== rps10a (30S ribosomal protein S10a), Haloferax volcanii ==

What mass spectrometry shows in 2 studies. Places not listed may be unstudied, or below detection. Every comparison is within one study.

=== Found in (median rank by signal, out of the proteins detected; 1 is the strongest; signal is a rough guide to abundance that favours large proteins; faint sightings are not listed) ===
- cultured cells | rank 89 of 2200 (1 study)

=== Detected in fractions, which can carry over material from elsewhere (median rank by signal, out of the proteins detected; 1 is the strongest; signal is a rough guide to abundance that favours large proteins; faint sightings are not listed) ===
- cultured cells, membranes | rank 45 of 2200 (1 study)
- cultured cells, soluble fraction | rank 82 of 2200 (1 study)